TG 18:2_40:3

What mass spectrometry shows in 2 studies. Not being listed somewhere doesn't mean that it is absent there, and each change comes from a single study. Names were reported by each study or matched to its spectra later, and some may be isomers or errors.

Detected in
* liver (Mus musculus); 1 study
* liver tumor (Mus musculus); 1 study

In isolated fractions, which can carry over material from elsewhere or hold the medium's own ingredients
* SH-SY5Y cells, endolysosomes (Homo sapiens); 1 study

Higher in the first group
* liver of adult male C57BL/6N mice | high fat diet vs control diet, both PBS injected | 4.1× (n=4)